Title: Msn Moesin, Rattus norvegicus

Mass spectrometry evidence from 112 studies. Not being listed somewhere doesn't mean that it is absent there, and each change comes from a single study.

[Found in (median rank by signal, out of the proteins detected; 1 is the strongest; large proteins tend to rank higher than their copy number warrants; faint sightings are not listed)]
lung  no. 26 of 5100 (3 studies, 6 to 38)
oligodendrocyte precursor cells  no. 24 of 3400 (1 study)
spleen  no. 43 of 2600 (1 study)
cultured neuronal cells  no. 67 of 6300 (1 study)
cardiac fibroblasts  no. 48 of 2800 (1 study)
NR8383 cells  no. 58 of 3700 (2 studies, 53 to 62)
cardiomyocyte-neuron co-culture  no. 48 of 2500 (1 study)
neurointermediate lobe of pituitary  no. 100 of 7400 (2 studies, 99 to 100)
PC12 cells  no. 70 of 3600 (3 studies, 52 to 290)
urine  no. 55 of 1900 (1 study)
C6 cells  no. 42 of 1100 (2 studies, 26 to 57)
bone marrow mesenchymal stromal cells  no. 120 of 7300 (1 study)
astrocytes  no. 67 of 2200 (2 studies, 60 to 74)
skin  no. 42 of 780 (1 study)
cardiomyocytes  no. 95 of 3500 (4 studies, 54 to 160)
NR8383 macrophages  no. 59 of 1300 (1 study)
R28 cells  no. 120 of 4200 (1 study)
thymus  no. 120 of 3800 (1 study)
kidney  no. 140 of 4000 (6 studies, 38 to 330)
ependymal cells  no. 77 of 1100 (1 study)
biotube graft  no. 100 of 1600 (1 study)
glomerulus  no. 210 of 6200 (1 study)
left atrium  no. 230 of 5600 (1 study)
atrial cardiomyocytes  no. 210 of 4400 (1 study)
right atrium  no. 250 of 5700 (1 study)
left ventricle  no. 250 of 5400 (1 study)
colon  no. 160 of 1800 (1 study)
heart ventricle  no. 180 of 2100 (1 study)
primitive heart tube  no. 390 of 7100 (1 study)
right ventricle  no. 260 of 3200 (2 studies, 250 to 260)
cerebrospinal fluid  no. 150 of 990 (1 study)
heart left ventricle  no. 270 of 3300 (5 studies, 160 to 380)
cochlea  no. 260 of 2000 (1 study)
kidney tubules  no. 450 of 5900 (1 study)
heart primordium  no. 500 of 7200 (1 study)
heart  no. 280 of 2100 (14 studies, middle half 240 to 420)
RCS cells  no. 360 of 3400 (1 study)
spinal cord  no. 470 of 5500 (4 studies, 130 to 840)
bronchoalveolar lavage fluid  no. 140 of 470 (1 study)
Sertoli cells  no. 510 of 4400 (1 study)
periodontal ligament  no. 190 of 600 (1 study)
cerebellar white matter  no. 560 of 4900 (1 study)
skeletal muscle  no. 420 of 2600 (2 studies, 400 to 440)
nucleus accumbens  no. 660 of 5900 (2 studies, 410 to 910)
liver microtissues  no. 270 of 880 (1 study)
cortical neurons  no. 640 of 4700 (1 study)
liver  no. 550 of 3300 (12 studies, middle half 500 to 860)
medial prefrontal cortex  no. 650 of 4500 (1 study)
lateral septum  no. 600 of 3800 (1 study)
submandibular gland  no. 680 of 4700 (1 study)
brain  no. 560 of 2800 (7 studies, 460 to 2000)
testis  no. 580 of 3000 (4 studies, 290 to 860)
frontal cortex  no. 940 of 5800 (2 studies, 420 to 1500)
cerebellum molecular layer  no. 900 of 5100 (1 study)
muscle  no. 490 of 1400 (1 study)
retina  no. 410 of 690 (1 study)
plantaris muscle  no. 540 of 1100 (1 study)
blood  no. 610 of 1400 (1 study)
medial amygdala  no. 1200 of 4500 (1 study)
spinal dorsal horn  no. 710 of 1700 (1 study)
hippocampus  no. 1200 of 4600 (8 studies, middle half 760 to 1800)
cerebral cortex  no. 1100 of 3900 (1 study)
prostate  no. 1100 of 3900 (1 study)
spermatocytes  no. 1600 of 4300 (1 study)
spermatids  no. 1700 of 4200 (1 study)
neocortex  no. 1800 of 3300 (1 study)
ovary  no. 1600 of 2400 (1 study)
INS-1 832/13 cells  no. 2200 of 3200 (1 study)
INS-1E cells  no. 5900 of 10000 (1 study)

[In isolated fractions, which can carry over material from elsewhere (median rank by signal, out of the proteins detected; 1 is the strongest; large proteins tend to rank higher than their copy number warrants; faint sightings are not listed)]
cultured neuronal cells, culture medium  no. 33 of 2900 (1 study)
PC12 cells, culture medium  no. 30 of 1600 (2 studies, 24 to 37)
neonatal ventricular myocytes, culture medium  no. 20 of 620 (1 study)
precision-cut lung slices, culture medium  no. 12 of 220 (1 study)
NR8383 cells, culture medium  no. 22 of 450 (1 study)
L6 myoblasts, membranes  no. 100 of 6200 (1 study)
C6 cells, culture medium  no. 33 of 630 (1 study)
right ventricle, mitochondria  no. 90 of 2500 (1 study)
urine, extracellular vesicles  no. 39 of 410 (1 study)
NR8383 macrophages, culture medium  no. 48 of 540 (1 study)
cardiomyocytes, membranes and myofilaments  no. 94 of 1500 (1 study)
heart, mitochondria  no. 110 of 790 (1 study)
frontal cortex, synaptosomes  no. 480 of 6700 (1 study)
outer renal cortex, depleted of abundant proteins  no. 260 of 1500 (1 study)
juxtamedullary renal cortex, depleted of abundant proteins  no. 270 of 1500 (1 study)

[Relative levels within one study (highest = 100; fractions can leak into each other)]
lung 100, kidney 51, spleen 37, heart 16, down to testis 5
lung 100, kidney 49, skeletal muscle 11, testis 5
kidney 100, liver 21, testis 16, brain 15
fractions of INS-1E cells: cytoplasm 100, whole 35, nucleus 13, membranes 11

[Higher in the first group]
angiotumoroids of primary rat breast tumor cells co-cultured with adipose-derived microvascular fragments in low-attachment culture vs spheroids of rat adipose-derived microvascular fragments grown in low-attachment culture; angiotumoroid (tumor cells plus microvascular fragments) vs microvascular fragment spheroid: 1.8x (n=4)
right brain hemisphere of postnatal day 7 Wistar rat pups; hypoxia-ischemia with placebo vs sham surgery: 1.8x (n=12)
right cerebral cortex of adult rats; MCAO with 7 days reperfusion vs sham: 1.8x (n=4)
right cerebral cortex of adult rats; MCAO with 14 days reperfusion vs sham: 2x (n=4)
hippocampus of young (1.5-month-old) male rats; NHE6 knockout vs wild type: 1.5x (n=7)
hippocampus of 8.5-month-old male rats; NHE6 knockout vs wild type: 1.6x (n=7)
secreted proteins in the culture medium of rat PC12 cells; VAMP7 knockout vs wild type: 2.6x (n=3)

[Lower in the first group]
rat PC12 cells (total cell lysate); ATG5 knockout vs wild type: 1.6x (n=3)

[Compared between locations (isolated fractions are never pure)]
Rattus norvegicus brain; synaptic vesicle fraction vs synaptosome fraction: 3.5x lower (n=3)
Rattus norvegicus INS-1E cells; cytoplasm vs total lysate: 2.1x higher (n=3)
Rattus norvegicus; kidney vs liver: 4.6x higher (n=3)
Rattus norvegicus; tubules vs glomeruli, after ex vivo perifusion: 1.8x lower (n=3)
Rattus norvegicus; lung vs kidney: 1.9x higher (n=4)
Rattus norvegicus; skeletal muscle vs heart: 2.1x lower (n=8, technical repeats)
Rattus norvegicus; leg muscle vs kidney: 4x lower (n=4)
Rattus norvegicus; testis vs kidney: 9.6x lower (n=4)

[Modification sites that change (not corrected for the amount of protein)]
S576 phosphorylation (O35763): differentiated rat L6 myotubes; hyperosmotic stress vs untreated: 2.4x higher (n=3)